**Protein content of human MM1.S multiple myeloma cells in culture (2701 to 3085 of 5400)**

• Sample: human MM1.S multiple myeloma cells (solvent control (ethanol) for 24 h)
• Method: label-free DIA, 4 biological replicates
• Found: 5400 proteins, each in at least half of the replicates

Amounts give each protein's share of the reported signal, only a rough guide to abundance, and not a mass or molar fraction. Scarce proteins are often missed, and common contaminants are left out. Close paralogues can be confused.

rank	gene	protein_id	description	amount (ppm)
2701	IKZF1	Q13422	DNA-binding protein Ikaros	26
2702	CASP7	P55210	Caspase-7	26
2703	P4HA1	P13674	Prolyl 4-hydroxylase subunit alpha-1	26
2704	NDUFB3	O43676	NADH dehydrogenase [ubiquinone] 1 beta subcomplex subunit 3	26
2705	ARIH1	Q9Y4X5	E3 ubiquitin-protein ligase ARIH1	26
2706	SPOUT1	Q5T280	28S rRNA (uridine-N(3))-methyltransferase	26
2707	SLK	Q9H2G2	STE20-like serine/threonine-protein kinase	26
2708	RAP2B	P61225	Ras-related protein Rap-2b	26
2709	UGT2B17	O75795	UDP-glucuronosyltransferase 2B17	26
2710	PACS1	Q6VY07	Phosphofurin acidic cluster sorting protein 1	26
2711	GOLGB1	Q14789	Golgin subfamily B member 1	26
2712	SMAP1	Q8IYB5	Stromal membrane-associated protein 1	26
2713	NDUFS6	O75380	NADH dehydrogenase [ubiquinone] iron-sulfur protein 6, mitochondrial	26
2714	NIP7	Q9Y221	60S ribosome subunit biogenesis protein NIP7 homolog	26
2715	NT5C3A	Q9H0P0	Cytosolic 5'-nucleotidase 3A	26
2716	TDP2	O95551	Tyrosyl-DNA phosphodiesterase 2	26
2717	TRAPPC5	Q8IUR0	Trafficking protein particle complex subunit 5	26
2718	MIEN1	Q9BRT3	Migration and invasion enhancer 1	26
2719	PIAS4	Q8N2W9	E3 SUMO-protein ligase PIAS4	26
2720	ST14	Q9Y5Y6	Suppressor of tumorigenicity 14 protein	26
2721	GPATCH11	Q8N954	G patch domain-containing protein 11	26
2722	MARK2	Q7KZI7	Serine/threonine-protein kinase MARK2	26
2723	CCDC47	Q96A33	PAT complex subunit CCDC47	26
2724	GATAD2B	Q8WXI9	Transcriptional repressor p66-beta	26
2725	COPS3	Q9UNS2	COP9 signalosome complex subunit 3	26
2726	SHCBP1	Q8NEM2	SHC SH2 domain-binding protein 1	26
2727	TUT7	Q5VYS8	Terminal uridylyltransferase 7	26
2728	ARHGEF18	Q6ZSZ5	Rho guanine nucleotide exchange factor 18	26
2729	TMEM126B	Q8IUX1	Complex I assembly factor TMEM126B, mitochondrial	26
2730	RUFY3	Q7L099	Protein RUFY3	26
2731	VPS11	Q9H270	Vacuolar protein sorting-associated protein 11 homolog	26
2732	TIMM10	P62072	Mitochondrial import inner membrane translocase subunit Tim10	26
2733	MBD1	Q9UIS9	Methyl-CpG-binding domain protein 1	26
2734	MRM1	Q6IN84	rRNA methyltransferase 1, mitochondrial	26
2735	HDAC6	Q9UBN7	Protein deacetylase HDAC6	26
2736	ACP6	Q9NPH0	Lysophosphatidic acid phosphatase type 6	26
2737	MAPRE3	Q9UPY8	Microtubule-associated protein RP/EB family member 3	26
2738	MRPS30	Q9NP92	Large ribosomal subunit protein mL65	26
2739	ASPSCR1	Q9BZE9	Tether containing UBX domain for GLUT4	26
2740	TMEM33	P57088	Transmembrane protein 33	26
2741	PTRHD1	Q6GMV3	Putative peptidyl-tRNA hydrolase PTRHD1	26
2742	GNE	Q9Y223	Bifunctional UDP-N-acetylglucosamine 2-epimerase/N-acetylmannosamine kinase	26
2743	CWF19L1	Q69YN2	CWF19-like protein 1	26
2744	OSGEP	Q9NPF4	tRNA N6-adenosine threonylcarbamoyltransferase	26
2745	WDR33	Q9C0J8	pre-mRNA 3' end processing protein WDR33	26
2746	TIMMDC1	Q9NPL8	Complex I assembly factor TIMMDC1, mitochondrial	25
2747	ITPR3	Q14573	Inositol 1,4,5-trisphosphate-gated calcium channel ITPR3	25
2748	NEO1	Q92859	Neogenin	25
2749	PCNT	O95613	Pericentrin	25
2750	CNOT2	Q9NZN8	CCR4-NOT transcription complex subunit 2	25
2751	QKI	Q96PU8	KH domain-containing RNA-binding protein QKI	25
2752	PELO	Q9BRX2	Protein pelota homolog	25
2753	SPNS1	Q9H2V7	Protein spinster homolog 1	25
2754	CRYZ	Q08257	Quinone oxidoreductase	25
2755	MSTO1	Q9BUK6	Protein misato homolog 1	25
2756	GLDC	P23378	Glycine dehydrogenase (decarboxylating), mitochondrial	25
2757	COLGALT1	Q8NBJ5	Procollagen galactosyltransferase 1	25
2758	C8orf33	Q9H7E9	UPF0488 protein C8orf33	25
2759	CUL1	Q13616	Cullin-1	25
2760	SHTN1	A0MZ66	Shootin-1	25
2761	LIN7C	Q9NUP9	Protein lin-7 homolog C	25
2762	GTF2E1	P29083	General transcription factor IIE subunit 1	25
2763	MVD	P53602	Diphosphomevalonate decarboxylase	25
2764	CHMP7	Q8WUX9	Charged multivesicular body protein 7	25
2765	MRPL48	Q96GC5	Large ribosomal subunit protein mL48	25
2766	STAM	Q92783	Signal transducing adapter molecule 1	25
2767	MCAT	Q8IVS2	Malonyl-CoA-acyl carrier protein transacylase, mitochondrial	25
2768	ATAD2	Q6PL18	ATPase family AAA domain-containing protein 2	25
2769	TYK2	P29597	Non-receptor tyrosine-protein kinase TYK2	25
2770	MSI2	Q96DH6	RNA-binding protein Musashi homolog 2	25
2771	HNRNPLL	Q8WVV9	Heterogeneous nuclear ribonucleoprotein L-like	25
2772	DOCK5	Q9H7D0	Dedicator of cytokinesis protein 5	25
2773	SKIC3	Q6PGP7	Superkiller complex protein 3	25
2774	SLC35B2	Q8TB61	Adenosine 3'-phospho 5'-phosphosulfate transporter 1	25
2775	TRUB1	Q8WWH5	Pseudouridylate synthase TRUB1	25
2776	ROCK2	O75116	Rho-associated protein kinase 2	25
2777	QTRT2	Q9H974	Queuine tRNA-ribosyltransferase accessory subunit 2	25
2778	TOMM5	Q8N4H5	Mitochondrial import receptor subunit TOM5 homolog	25
2779	CARM1	Q86X55	Histone-arginine methyltransferase CARM1	25
2780	CRLF3	Q8IUI8	Cytokine receptor-like factor 3	25
2781	MORC2	Q9Y6X9	ATPase MORC2	25
2782	SNW1	Q13573	SNW domain-containing protein 1	25
2783	MFAP1	P55081	Microfibrillar-associated protein 1	25
2784	AGAP2	Q99490	Arf-GAP with GTPase, ANK repeat and PH domain-containing protein 2	25
2785	DST	Q03001	Dystonin	25
2786	NDUFS4	O43181	NADH dehydrogenase [ubiquinone] iron-sulfur protein 4, mitochondrial	25
2787	DHX38	Q92620	Pre-mRNA-splicing factor ATP-dependent RNA helicase PRP16	25
2788	RC3H1	Q5TC82	Roquin-1	25
2789	NMI	Q13287	N-myc-interactor	25
2790	ADNP	Q9H2P0	Activity-dependent neuroprotector homeobox protein	25
2791	BET1	O15155	BET1 homolog	25
2792	CHP1	Q99653	Calcineurin B homologous protein 1	25
2793	CBR4	Q8N4T8	3-oxoacyl-[acyl-carrier-protein] reductase	25
2794	ERI1	Q8IV48	3'-5' exoribonuclease 1	25
2795	SLC7A5	Q01650	Large neutral amino acids transporter small subunit 1	24
2796	HELLS	Q9NRZ9	Lymphoid-specific helicase	24
2797	ACOX3	O15254	Peroxisomal acyl-coenzyme A oxidase 3	24
2798	CPT1A	P50416	Carnitine O-palmitoyltransferase 1, liver isoform	24
2799	C19orf25	Q9UFG5	UPF0449 protein C19orf25	24
2800	AMFR	Q9UKV5	E3 ubiquitin-protein ligase AMFR	24
2801	CEBPZ	Q03701	CCAAT/enhancer-binding protein zeta	24
2802	ASH2L	Q9UBL3	Set1/Ash2 histone methyltransferase complex subunit ASH2	24
2803	DDAH1	O94760	N(G),N(G)-dimethylarginine dimethylaminohydrolase 1	24
2804	CTR9	Q6PD62	RNA polymerase-associated protein CTR9 homolog	24
2805	CARS2	Q9HA77	Probable cysteine--tRNA ligase, mitochondrial	24
2806	TDRKH	Q9Y2W6	Tudor and KH domain-containing protein	24
2807	RAP2A/RAP2B/RAP2C	P10114	Ras-related protein Rap-2a	24
2808	HOOK3	Q86VS8	Protein Hook homolog 3	24
2809	SCRIB	Q14160	Protein scribble homolog	24
2810	GOLM1	Q8NBJ4	Golgi membrane protein 1	24
2811	TSC22D4	Q9Y3Q8	TSC22 domain family protein 4	24
2812	NEK9	Q8TD19	Serine/threonine-protein kinase Nek9	24
2813	BCL7C	Q8WUZ0	B-cell CLL/lymphoma 7 protein family member C	24
2814	HEATR3	Q7Z4Q2	HEAT repeat-containing protein 3	24
2815	KCTD12	Q96CX2	BTB/POZ domain-containing protein KCTD12	24
2816	GATB	O75879	Glutamyl-tRNA(Gln) amidotransferase subunit B, mitochondrial	24
2817	PLEKHA7	Q6IQ23	Pleckstrin homology domain-containing family A member 7	24
2818	BSDC1	Q9NW68	BSD domain-containing protein 1	24
2819	TFB1M	Q8WVM0	Dimethyladenosine transferase 1, mitochondrial	24
2820	MKRN2	Q9H000	E3 ubiquitin-protein ligase makorin-2	24
2821	PDS5B	Q9NTI5	Sister chromatid cohesion protein PDS5 homolog B	24
2822	GHITM	Q9H3K2	Growth hormone-inducible transmembrane protein	24
2823	AASDHPPT	Q9NRN7	L-aminoadipate-semialdehyde dehydrogenase-phosphopantetheinyl transferase	24
2824	EXOSC9	Q06265	Exosome complex component RRP45	24
2825	DPP7	Q9UHL4	Dipeptidyl peptidase 2	24
2826	USP47	Q96K76	Ubiquitin carboxyl-terminal hydrolase 47	24
2827	AVL9	Q8NBF6	Late secretory pathway protein AVL9 homolog	24
2828	AP2A2	O94973	AP-2 complex subunit alpha-2	24
2829	SLC25A12	O75746	Electrogenic aspartate/glutamate antiporter SLC25A12, mitochondrial	24
2830	AKR1C3	P42330	Aldo-keto reductase family 1 member C3	24
2831	LIMS1	P48059	LIM and senescent cell antigen-like-containing domain protein 1	24
2832	DDX59	Q5T1V6	Probable ATP-dependent RNA helicase DDX59	24
2833	PLEKHO2	Q8TD55	Pleckstrin homology domain-containing family O member 2	24
2834	NDUFAB1	O14561	Acyl carrier protein, mitochondrial	24
2835	PPP4R2	Q9NY27	Serine/threonine-protein phosphatase 4 regulatory subunit 2	24
2836	DDX28	Q9NUL7	Probable ATP-dependent RNA helicase DDX28	24
2837	YKT6	O15498	Synaptobrevin homolog YKT6	24
2838	EHHADH	Q08426	Peroxisomal bifunctional enzyme	24
2839	MAN2C1	Q9NTJ4	Alpha-mannosidase 2C1	24
2840	PTRH1	Q86Y79	Peptidyl-tRNA hydrolase	24
2841	PTGES2	Q9H7Z7	Prostaglandin E synthase 2	24
2842	POLR3D	P05423	DNA-directed RNA polymerase III subunit RPC4	24
2843	RAMAC	Q9BTL3	RNA guanine-N7 methyltransferase activating subunit	24
2844	COPS7B	Q9H9Q2	COP9 signalosome complex subunit 7b	24
2845	NCK2	O43639	Cytoplasmic protein NCK2	24
2846	UTP3	Q9NQZ2	Something about silencing protein 10	24
2847	HDDC3	Q8N4P3	Guanosine-3',5'-bis(diphosphate) 3'-pyrophosphohydrolase MESH1	24
2848	CSNK2A2	P19784	Casein kinase II subunit alpha'	24
2849	HDHD3	Q9BSH5	Haloacid dehalogenase-like hydrolase domain-containing protein 3	24
2850	DDX56	Q9NY93	Probable ATP-dependent RNA helicase DDX56	24
2851	ADISSP	Q9GZN8	Adipose-secreted signaling protein	24
2852	PNO1	Q9NRX1	RNA-binding protein PNO1	24
2853	GSK3B	P49841	Glycogen synthase kinase-3 beta	24
2854	HK1	P19367	Hexokinase-1	24
2855	BLOC1S2	Q6QNY1	Biogenesis of lysosome-related organelles complex 1 subunit 2	24
2856	ENO3	P13929	Beta-enolase	23
2857	PPP1R10	Q96QC0	Serine/threonine-protein phosphatase 1 regulatory subunit 10	23
2858	GLIPR2	Q9H4G4	Golgi-associated plant pathogenesis-related protein 1	23
2859	GID8	Q9NWU2	Glucose-induced degradation protein 8 homolog	23
2860	VPS28	Q9UK41	Vacuolar protein sorting-associated protein 28 homolog	23
2861	LAS1L	Q9Y4W2	Ribosomal biogenesis protein LAS1L	23
2862	RCL1	Q9Y2P8	RNA 3'-terminal phosphate cyclase-like protein	23
2863	VRK3	Q8IV63	Serine/threonine-protein kinase VRK3	23
2864	CCDC50	Q8IVM0	Coiled-coil domain-containing protein 50	23
2865	AK1	P00568	Adenylate kinase isoenzyme 1	23
2866	MTHFS	P49914	5-formyltetrahydrofolate cyclo-ligase	23
2867	ACP2	P11117	Lysosomal acid phosphatase	23
2868	POLR1F	Q3B726	DNA-directed RNA polymerase I subunit RPA43	23
2869	NOL10	Q9BSC4	Nucleolar protein 10	23
2870	CLCN7	P51798	H(+)/Cl(-) exchange transporter 7	23
2871	VPS13C	Q709C8	Intermembrane lipid transfer protein VPS13C	23
2872	EMC2	Q15006	ER membrane protein complex subunit 2	23
2873	ZNF800	Q2TB10	Zinc finger protein 800	23
2874	DHX33	Q9H6R0	ATP-dependent RNA helicase DHX33	23
2875	POLA2	Q14181	DNA polymerase alpha subunit B	23
2876	ODR4	Q5SWX8	Protein odr-4 homolog	23
2877	CSTF1	Q05048	Cleavage stimulation factor subunit 1	23
2878	HDHD2	Q9H0R4	Haloacid dehalogenase-like hydrolase domain-containing protein 2	23
2879	DDX10	Q13206	Probable ATP-dependent RNA helicase DDX10	23
2880	PRIM1	P49642	DNA primase small subunit	23
2881	NCOR1	O75376	Nuclear receptor corepressor 1	23
2882	PALD1	Q9ULE6	Paladin	23
2883	AAMP	Q13685	Angio-associated migratory cell protein	23
2884	AGPAT5	Q9NUQ2	1-acyl-sn-glycerol-3-phosphate acyltransferase epsilon	23
2885	BAIAP2L1	Q9UHR4	BAR/IMD domain-containing adapter protein 2-like 1	23
2886	MPI	P34949	Mannose-6-phosphate isomerase	23
2887	SLC25A11	Q02978	Mitochondrial 2-oxoglutarate/malate carrier protein	23
2888	ROCK1	Q13464	Rho-associated protein kinase 1	23
2889	AKT1S1	Q96B36	Proline-rich AKT1 substrate 1	23
2890	KIF2C	Q99661	Kinesin-like protein KIF2C	23
2891	REPIN1	Q9BWE0	DNA-binding protein REPIN1	23
2892	EIF2B5	Q13144	Translation initiation factor eIF2B subunit epsilon	23
2893	ASCC2	Q9H1I8	Activating signal cointegrator 1 complex subunit 2	23
2894	POP1	Q99575	Ribonucleases P/MRP protein subunit POP1	23
2895	EXOSC4	Q9NPD3	Exosome complex component RRP41	23
2896	ARPC1A	Q92747	Actin-related protein 2/3 complex subunit 1A	23
2897	MRPL14	Q6P1L8	Large ribosomal subunit protein uL14m	23
2898	AIDA	Q96BJ3	Axin interactor, dorsalization-associated protein	23
2899	MAP2K6	P52564	Dual specificity mitogen-activated protein kinase kinase 6	23
2900	AKAP8L	Q9ULX6	A-kinase anchor protein 8-like	23
2901	MAN2B1	O00754	Lysosomal alpha-mannosidase	23
2902	AP1M1	Q9BXS5	AP-1 complex subunit mu-1	23
2903	PARG	Q86W56	Poly(ADP-ribose) glycohydrolase	23
2904	BTF3L4	Q96K17	Transcription factor BTF3 homolog 4	23
2905	NRDC	O43847	Nardilysin	23
2906	MAP4K1	Q92918	Mitogen-activated protein kinase kinase kinase kinase 1	23
2907	NUBP1	P53384	Cytosolic Fe-S cluster assembly factor NUBP1	23
2908	CLASP1	Q7Z460	CLIP-associating protein 1	23
2909	BRAT1	Q6PJG6	Integrator complex assembly factor BRAT1	23
2910	ITGAL	P20701	Integrin alpha-L	23
2911	PPP4R3A	Q6IN85	Serine/threonine-protein phosphatase 4 regulatory subunit 3A	23
2912	BAG2	O95816	BAG family molecular chaperone regulator 2	23
2913	SUDS3	Q9H7L9	Sin3 histone deacetylase corepressor complex component SDS3	23
2914	SEPTIN11	Q9NVA2	Septin-11	23
2915	INTS7	Q9NVH2	Integrator complex subunit 7	23
2916	USP15	Q9Y4E8	Ubiquitin carboxyl-terminal hydrolase 15	23
2917	RWDD1	Q9H446	RWD domain-containing protein 1	23
2918	THOC7	Q6I9Y2	THO complex subunit 7	23
2919	SLC39A10	Q9ULF5	Zinc transporter ZIP10	23
2920	PATL1	Q86TB9	Protein PAT1 homolog 1	23
2921	GBA1	P04062	Lysosomal acid glucosylceramidase	23
2922	PHF2/PHF8	O75151	Lysine-specific demethylase PHF2	23
2923	RPP25	Q9BUL9	Ribonuclease P protein subunit p25	22
2924	SDAD1	Q9NVU7	Protein SDA1 homolog	22
2925	TUBB2B	Q9BVA1	Tubulin beta-2B chain	22
2926	TMF1	P82094	TATA element modulatory factor	22
2927	EEFSEC	P57772	Selenocysteine-specific elongation factor	22
2928	ARL6IP1	Q15041	ADP-ribosylation factor-like protein 6-interacting protein 1	22
2929	HSP90AB2P	Q58FF8	Putative heat shock protein HSP 90-beta 2	22
2930	PEX19	P40855	Peroxisomal biogenesis factor 19	22
2931	RING1	Q06587	E3 ubiquitin-protein ligase RING1	22
2932	PDLIM5	Q96HC4	PDZ and LIM domain protein 5	22
2933	GPHN	Q9NQX3	Gephyrin	22
2934	ADA2	Q9NZK5	Adenosine deaminase 2	22
2935	PCK2	Q16822	Phosphoenolpyruvate carboxykinase [GTP], mitochondrial	22
2936	MVK	Q03426	Mevalonate kinase	22
2937	NCAPG2	Q86XI2	Condensin-2 complex subunit G2	22
2938	RNF213	Q63HN8	E3 ubiquitin-protein ligase RNF213	22
2939	NOL3	O60936	Nucleolar protein 3	22
2940	POLD3	Q15054	DNA polymerase delta subunit 3	22
2941	GSPT2	Q8IYD1	Eukaryotic peptide chain release factor GTP-binding subunit ERF3B	22
2942	WDR5	P61964	WD repeat-containing protein 5	22
2943	CRIPT	Q9P021	Cysteine-rich PDZ-binding protein	22
2944	AVEN	Q9NQS1	Cell death regulator Aven	22
2945	MORC3	Q14149	MORC family CW-type zinc finger protein 3	22
2946	LRCH4	O75427	Leucine-rich repeat and calponin homology domain-containing protein 4	22
2947	CARD11	Q9BXL7	Caspase recruitment domain-containing protein 11	22
2948	SRFBP1	Q8NEF9	Serum response factor-binding protein 1	22
2949	EFL1	Q7Z2Z2	Elongation factor-like GTPase 1	22
2950	MAP7	Q14244	Ensconsin	22
2951	RASSF4	Q9H2L5	Ras association domain-containing protein 4	22
2952	OSBPL8	Q9BZF1	Oxysterol-binding protein-related protein 8	22
2953	USP9X	Q93008	Ubiquitin carboxyl-terminal hydrolase 9X	22
2954	IFRD2	Q12894	Interferon-related developmental regulator 2	22
2955	RRP8	O43159	Ribosomal RNA-processing protein 8	22
2956	STXBP3	O00186	Syntaxin-binding protein 3	22
2957	GBE1	Q04446	1,4-alpha-glucan-branching enzyme	22
2958	SETD7	Q8WTS6	Histone-lysine N-methyltransferase SETD7	22
2959	UBFD1	O14562	Ubiquitin domain-containing protein UBFD1	22
2960	CDK6	Q00534	Cyclin-dependent kinase 6	22
2961	CTDSPL2	Q05D32	CTD small phosphatase-like protein 2	22
2962	KIAA1143	Q96AT1	Uncharacterized protein KIAA1143	22
2963	PEX11B	O96011	Peroxisomal membrane protein 11B	22
2964	PUS7L	Q9H0K6	Pseudouridylate synthase PUS7L	22
2965	UBE2L6	O14933	Ubiquitin/ISG15-conjugating enzyme E2 L6	22
2966	LANCL1	O43813	Glutathione S-transferase LANCL1	22
2967	VPS26B	Q4G0F5	Vacuolar protein sorting-associated protein 26B	22
2968	AKAP9	Q99996	A-kinase anchor protein 9	22
2969	KLC2	Q9H0B6	Kinesin light chain 2	22
2970	MOCS2	O96033	Molybdopterin synthase sulfur carrier subunit	22
2971	SYK	P43405	Tyrosine-protein kinase SYK	22
2972	SSU72	Q9NP77	RNA polymerase II subunit A C-terminal domain phosphatase SSU72	22
2973	MZT2B/MZT2A	Q6NZ67	Mitotic-spindle organizing protein 2B	22
2974	BRD7	Q9NPI1	Bromodomain-containing protein 7	22
2975	DUS1L	Q6P1R4	tRNA-dihydrouridine(16/17) synthase [NAD(P)(+)]-like	22
2976	PRKACA	P17612	cAMP-dependent protein kinase catalytic subunit alpha	22
2977	ZBTB21	Q9ULJ3	Zinc finger and BTB domain-containing protein 21	22
2978	SP100	P23497	Nuclear autoantigen Sp-100	22
2979	CLU	P10909	Clusterin	22
2980	PDRG1	Q9NUG6	p53 and DNA damage-regulated protein 1	22
2981	SDSL	Q96GA7	Serine dehydratase-like	22
2982	NDUFA12	Q9UI09	NADH dehydrogenase [ubiquinone] 1 alpha subcomplex subunit 12	22
2983	SERF2	P84101	Small EDRK-rich factor 2	22
2984	SRA1	Q9HD15	Steroid receptor RNA activator 1	22
2985	VPS72	Q15906	Vacuolar protein sorting-associated protein 72 homolog	22
2986	CHDH	Q8NE62	Choline dehydrogenase, mitochondrial	22
2987	C5orf22	Q49AR2	UPF0489 protein C5orf22	22
2988	SNX6	Q9UNH7	Sorting nexin-6	22
2989	KIF13B	Q9NQT8	Kinesin-like protein KIF13B	22
2990	BRWD1	Q9NSI6	Bromodomain and WD repeat-containing protein 1	22
2991	PIAS1	O75925	E3 SUMO-protein ligase PIAS1	22
2992	RHOT1	Q8IXI2	Mitochondrial Rho GTPase 1	21
2993	UAP1	Q16222	UDP-N-acetylhexosamine pyrophosphorylase	21
2994	PDE6D	O43924	Retinal rod rhodopsin-sensitive cGMP 3',5'-cyclic phosphodiesterase subunit delta	21
2995	YLPM1	P49750	YLP motif-containing protein 1	21
2996	SMS	P52788	Spermine synthase	21
2997	XIAP	P98170	E3 ubiquitin-protein ligase XIAP	21
2998	AP3M1	Q9Y2T2	AP-3 complex subunit mu-1	21
2999	CHMP1A	Q9HD42	Charged multivesicular body protein 1a	21
3000	NGDN	Q8NEJ9	Neuroguidin	21
3001	KLC1	Q07866	Kinesin light chain 1	21
3002	RPP30	P78346	Ribonuclease P protein subunit p30	21
3003	TIGAR	Q9NQ88	Fructose-2,6-bisphosphatase TIGAR	21
3004	FGD4	Q96M96	FYVE, RhoGEF and PH domain-containing protein 4	21
3005	NFS1	Q9Y697	Cysteine desulfurase	21
3006	FNBP1	Q96RU3	Formin-binding protein 1	21
3007	MIEF1	L0R8F8	Mitochondrial ribosome and complex I assembly factor AltMIEF1	21
3008	GGA1	Q9UJY5	ADP-ribosylation factor-binding protein GGA1	21
3009	CADM1	Q9BY67	Cell adhesion molecule 1	21
3010	MED15	Q96RN5	Mediator of RNA polymerase II transcription subunit 15	21
3011	DENND10P1/DENND10	Q6NSW5	Putative DENN domain-containing protein 10 B	21
3012	LNPEP	Q9UIQ6	Leucyl-cystinyl aminopeptidase	21
3013	HLA-DRA	P01903	HLA class II histocompatibility antigen, DR alpha chain	21
3014	MED29	Q9NX70	Mediator of RNA polymerase II transcription subunit 29	21
3015	DDA1	Q9BW61	DET1- and DDB1-associated protein 1	21
3016	SPECC1	Q5M775	Cytospin-B	21
3017	GALK2	Q01415	N-acetylgalactosamine kinase	21
3018	MGMT	P16455	Methylated-DNA--protein-cysteine methyltransferase	21
3019	RPE	Q96AT9	Ribulose-phosphate 3-epimerase	21
3020	ALDH4A1	P30038	Delta-1-pyrroline-5-carboxylate dehydrogenase, mitochondrial	21
3021	IGSF8	Q969P0	Immunoglobulin superfamily member 8	21
3022	FOXRED1	Q96CU9	FAD-dependent oxidoreductase domain-containing protein 1	21
3023	VMAC	Q2NL98	Vimentin-type intermediate filament-associated coiled-coil protein	21
3024	PRKCA	P17252	Protein kinase C alpha type	21
3025	GGA3	Q9NZ52	ADP-ribosylation factor-binding protein GGA3	21
3026	COMMD8	Q9NX08	COMM domain-containing protein 8	21
3027	PPM1A	P35813	Protein phosphatase 1A	21
3028	PITPNA	Q00169	Phosphatidylinositol transfer protein alpha isoform	21
3029	SNX27	Q96L92	Sorting nexin-27	21
3030	ATP6AP1	Q15904	V-type proton ATPase subunit S1	21
3031	PIGG	Q5H8A4	GPI ethanolamine phosphate transferase 2, catalytic subunit	21
3032	MCRIP1	C9JLW8	Mapk-regulated corepressor-interacting protein 1	21
3033	BORCS6	Q96GS4	BLOC-1-related complex subunit 6	21
3034	SPR	P35270	Sepiapterin reductase	21
3035	CDC16	Q13042	Cell division cycle protein 16 homolog	21
3036	GOLT1B	Q9Y3E0	Vesicle transport protein GOT1B	21
3037	ESD	P10768	S-formylglutathione hydrolase	21
3038	UNC119B	A6NIH7	Protein unc-119 homolog B	21
3039	TRABD	Q9H4I3	TraB domain-containing protein	21
3040	MAD1L1	Q9Y6D9	Mitotic spindle assembly checkpoint protein MAD1	21
3041	FNBP4	Q8N3X1	Formin-binding protein 4	21
3042	MALT1	Q9UDY8	Mucosa-associated lymphoid tissue lymphoma translocation protein 1	21
3043	CBL	P22681	E3 ubiquitin-protein ligase CBL	21
3044	ACAD8	Q9UKU7	Isobutyryl-CoA dehydrogenase, mitochondrial	21
3045	MRPS24	Q96EL2	Small ribosomal subunit protein uS3m	21
3046	PAPSS2	O95340	Bifunctional 3'-phosphoadenosine 5'-phosphosulfate synthase 2	21
3047	ARL2	P36404	ADP-ribosylation factor-like protein 2	21
3048	RNF25	Q96BH1	E3 ubiquitin-protein ligase RNF25	21
3049	CC2D1B	Q5T0F9	Coiled-coil and C2 domain-containing protein 1B	21
3050	ST3GAL1	Q11201	CMP-N-acetylneuraminate-beta-galactosamide-alpha-2,3-sialyltransferase 1	21
3051	ARHGEF12	Q9NZN5	Rho guanine nucleotide exchange factor 12	21
3052	PAK1IP1	Q9NWT1	p21-activated protein kinase-interacting protein 1	21
3053	CAPG	P40121	Macrophage-capping protein	21
3054	SEPHS1	P49903	Selenide, water dikinase 1	21
3055	ME1	P48163	NADP-dependent malic enzyme	21
3056	MACROD1	Q9BQ69	ADP-ribose glycohydrolase MACROD1	21
3057	FADD	Q13158	FAS-associated death domain protein	21
3058	SDF4	Q9BRK5	45 kDa calcium-binding protein	21
3059	RUSF1	Q96GQ5	RUS family member 1	21
3060	POLR3F	Q9H1D9	DNA-directed RNA polymerase III subunit RPC6	21
3061	ARHGAP25	P42331	Rho GTPase-activating protein 25	21
3062	ABCB8	Q9NUT2	Mitochondrial potassium channel ATP-binding subunit	21
3063	NUP37	Q8NFH4	Nucleoporin Nup37	21
3064	ELP1	O95163	Elongator complex protein 1	21
3065	COG1	Q8WTW3	Conserved oligomeric Golgi complex subunit 1	21
3066	PIK3C2A	O00443	Phosphatidylinositol 4-phosphate 3-kinase C2 domain-containing subunit alpha	21
3067	QRICH1	Q2TAL8	Transcriptional regulator QRICH1	21
3068	COTL1	Q14019	Coactosin-like protein	21
3069	WTAP	Q15007	Pre-mRNA-splicing regulator WTAP	21
3070	HOMER3	Q9NSC5	Homer protein homolog 3	20
3071	RAB5A	P20339	Ras-related protein Rab-5A	20
3072	VAMP2/VAMP3	P63027	Vesicle-associated membrane protein 2	20
3073	FTO	Q9C0B1	Alpha-ketoglutarate-dependent dioxygenase FTO	20
3074	BABAM2	Q9NXR7	BRISC and BRCA1-A complex member 2	20
3075	TAF6	P49848	Transcription initiation factor TFIID subunit 6	20
3076	NCAPG	Q9BPX3	Condensin complex subunit 3	20
3077	VKORC1L1	Q8N0U8	Vitamin K epoxide reductase complex subunit 1-like protein 1	20
3078	AACS	Q86V21	Acetoacetyl-CoA synthetase	20
3079	PACSIN2	Q9UNF0	Protein kinase C and casein kinase substrate in neurons protein 2	20
3080	CD70	P32970	CD70 antigen	20
3081	LMF2	Q9BU23	Lipase maturation factor 2	20
3082	CYTIP	O60759	Cytohesin-interacting protein	20
3083	WDR83	Q9BRX9	WD repeat domain-containing protein 83	20
3084	PLRG1	O43660	Pleiotropic regulator 1	20
3085	PPIL3	Q9H2H8	Peptidyl-prolyl cis-trans isomerase-like 3	20